ATP-dependent RNA helicase dbp4 (dbp4), Schizosaccharomyces pombe [Q9UTP9]

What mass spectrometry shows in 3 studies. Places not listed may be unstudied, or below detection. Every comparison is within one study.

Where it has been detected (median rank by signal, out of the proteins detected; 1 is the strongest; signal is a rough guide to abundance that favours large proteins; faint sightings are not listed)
* cultured cells: #1800 of 3000 (2 studies, 1600 to 2000)

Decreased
* phosphate-free medium for 4 h vs before starvation [Schizosaccharomyces pombe whole-cell lysates]: 1.4-fold
* phosphate-free medium for 8 h vs before starvation [Schizosaccharomyces pombe whole-cell lysates]: 1.8-fold
* phosphate-free medium for 12 h vs before starvation [Schizosaccharomyces pombe whole-cell lysates]: 1.9-fold
* phosphate-free medium for 24 h vs before starvation [Schizosaccharomyces pombe whole-cell lysates]: 2.1-fold